## Cer 18:2;O2/24:0

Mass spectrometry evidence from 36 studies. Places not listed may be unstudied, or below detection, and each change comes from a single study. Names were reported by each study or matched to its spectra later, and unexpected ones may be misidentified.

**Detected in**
- blood plasma (Homo sapiens) | 6 studies
- blood plasma (Mus musculus) | 4 studies
- liver (Mus musculus) | 4 studies
- heart (Mus musculus) | 2 studies
- basal ganglia (Mus musculus) | 2 studies
- cerebellum (Mus musculus) | 2 studies
- cerebral cortex (Mus musculus) | 2 studies
- hippocampus (Mus musculus) | 2 studies
- hypothalamus (Mus musculus) | 2 studies
- medulla (Mus musculus) | 2 studies
- midbrain (Mus musculus) | 2 studies
- pons (Mus musculus) | 2 studies
- thalamus (Mus musculus) | 2 studies
- blood plasma (Rattus norvegicus) | 2 studies
- blood plasma (Canis lupus familiaris) | 1 study
- 17CM98 cells (Canis lupus familiaris) | 1 study
- Abram cells (Canis lupus familiaris) | 1 study
- Angus cells (Canis lupus familiaris) | 1 study
- Bliley cells (Canis lupus familiaris) | 1 study
- C2 cells (Canis lupus familiaris) | 1 study
- CML10C2 cells (Canis lupus familiaris) | 1 study
- CML6M cells (Canis lupus familiaris) | 1 study
- CMT12 cells (Canis lupus familiaris) | 1 study
- CMT27 cells (Canis lupus familiaris) | 1 study
- CTAC cells (Canis lupus familiaris) | 1 study
- Cindy-HSA cells (Canis lupus familiaris) | 1 study
- D17 cells (Canis lupus familiaris) | 1 study
- DH82 cells (Canis lupus familiaris) | 1 study
- Den-HSA cells (Canis lupus familiaris) | 1 study
- Gracie cells (Canis lupus familiaris) | 1 study
- HMPOS cells (Canis lupus familiaris) | 1 study
- Jones cells (Canis lupus familiaris) | 1 study
- Kinsey cells (Canis lupus familiaris) | 1 study
- McKinley cells (Canis lupus familiaris) | 1 study
- Moresco cells (Canis lupus familiaris) | 1 study
- Nike cells (Canis lupus familiaris) | 1 study
- OS24 cells (Canis lupus familiaris) | 1 study
- OSA8 cells (Canis lupus familiaris) | 1 study
- PARKS cells (Canis lupus familiaris) | 1 study
- SB cells (Canis lupus familiaris) | 1 study
- STSA-1 cells (Canis lupus familiaris) | 1 study
- Tyler1 cells (Canis lupus familiaris) | 1 study
- Tyler2 cells (Canis lupus familiaris) | 1 study
- Yamane cells (Canis lupus familiaris) | 1 study
- subcutaneous adipose tissue (Homo sapiens) | 1 study
- visceral adipose tissue (Homo sapiens) | 1 study
- melanoma xenograft tumor (Homo sapiens with Mus musculus) | 1 study
- A549 cells (Homo sapiens) | 1 study
- A549 cells (Homo sapiens with Rickettsia parkeri) | 1 study
- HCT116 spheroids (Homo sapiens) | 1 study
- HT-29 spheroids (Homo sapiens) | 1 study
- aortic valve (Homo sapiens) | 1 study
- feces (Homo sapiens) | 1 study
- HT-1080 cells (Homo sapiens) | 1 study
- brain (Mesocricetus auratus) | 1 study
- adrenal gland (Mus musculus) | 1 study
- kidney (Mus musculus) | 1 study
- olfactory bulb (Mus musculus) | 1 study
- lung (Mus musculus) | 1 study
- lung (Mus musculus with Mycobacterium tuberculosis) | 1 study
- inguinal adipose tissue (Mus musculus) | 1 study
- perigonadal adipose tissue (Mus musculus) | 1 study
- heart ventricle (Mus musculus) | 1 study
- liver tumor (Mus musculus) | 1 study
- mPDAC1 cells (Mus musculus) | 1 study
- pancreatic cancer cells (Mus musculus) | 1 study
- heart (Rattus norvegicus) | 1 study
- kidney (Rattus norvegicus) | 1 study
- lung (Rattus norvegicus) | 1 study
- liver (Rattus norvegicus) | 1 study

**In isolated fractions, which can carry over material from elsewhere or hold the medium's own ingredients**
- skeletal muscle, mitochondria (Homo sapiens) | 1 study
- heart, mitochondria (Mus musculus) | 1 study
- blood plasma, lipoprotein fractions (Mus musculus) | 1 study
- kidney cortex, mitochondria (Rattus norvegicus) | 1 study

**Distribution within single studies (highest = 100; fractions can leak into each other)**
- Mus musculus: medulla 100, cerebellum 100, pons 95, thalamus 69, down to cerebral cortex 14

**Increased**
- fibrotic vs mildly diseased section, in tricuspid aortic valve tissue from female patients with fibro-calcific aortic valve disease: 3.2-fold (n=6)
- calcific vs mildly diseased section, in tricuspid aortic valve tissue from female patients with fibro-calcific aortic valve disease: 4.2-fold (n=6)
- calcific vs mildly diseased section, in tricuspid aortic valve tissue from male patients with fibro-calcific aortic valve disease: 2.2-fold (n=8)
- calcific vs mildly diseased section, in bicuspid aortic valve tissue from female patients with fibro-calcific aortic valve disease: 3.2-fold (n=4)
- calcific vs mildly diseased section, in bicuspid aortic valve tissue from male patients with fibro-calcific aortic valve disease: 1.8-fold (n=4)
- colorectal cancer vs healthy controls, in human feces: 1.8-fold (n=30)
- dilated cardiomyopathy vs non-transgenic, both on standard chow, in ventricles of 26-week-old female mice: 1.6-fold (n=8)
- dilated cardiomyopathy vs non-transgenic, both on standard chow, in ventricles of 26-week-old male mice: 1.7-fold (n=7)
- obese vs lean, subcutaneous depot, in subcutaneous white adipose tissue pools from humans: 2.3-fold (n=3)
- obese vs lean, visceral depot, in visceral white adipose tissue pools from humans: 2-fold (n=3)

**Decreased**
- swim training (4 weeks) vs non-swimming, in blood plasma of adult male FVB/N mice: 1.7-fold (n=6)
- high-fat diet vs low-fat control diet, before meal, in blood plasma of rats fed a high-fat diet vs blood plasma of rats fed a low-fat control diet: 7.8-fold (n=10)
- high-fat diet vs low-fat control diet, after meal, in blood plasma of rats fed a high-fat diet vs blood plasma of rats fed a low-fat control diet: 5.6-fold (n=10)
- alkylglycerol diet vs standard chow, in dilated cardiomyopathy, in blood plasma of 26-week-old female mice: 1.5-fold (n=7)
- alkylglycerol diet vs standard chow, in non-transgenic mice, in blood plasma of 26-week-old female mice: 2-fold (n=11)
- alkylglycerol diet vs standard chow, in dilated cardiomyopathy, in blood plasma of 26-week-old male mice: 3.5-fold (n=8)
- tung oil-BSA vs fatty acid-free BSA, cells in TIFM, in mouse mPDAC1 pancreatic cancer cells cultured in TIFM (tumor interstitial fluid medium): 2.1-fold (n=3)
- lipid-depleted vs lipid-replete serum, in RPMI, in KrasG12D; Trp53-null mouse pancreatic ductal adenocarcinoma cells (mPDAC1) cultured in RPMI-1640: 1.7-fold (n=3)
- arginine supplementation (1.149 mM) vs none, in TIFM with lipid-replete serum, in KrasG12D; Trp53-null mouse pancreatic ductal adenocarcinoma cells (mPDAC1) cultured in TIFM supplemented with 1.149 mM arginine vs KrasG12D; Trp53-null mouse pancreatic ductal adenocarcinoma cells (mPDAC1) cultured in TIFM: 1.8-fold (n=3)

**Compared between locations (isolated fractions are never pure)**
- cerebellum vs cerebral cortex, in brain regions of 92-week-old wild-type C57BL/6N mice: 5.2-fold higher (n=16)
- olfactory bulb vs cerebral cortex, in brain regions of 92-week-old wild-type C57BL/6N mice: 1.9-fold higher (n=15)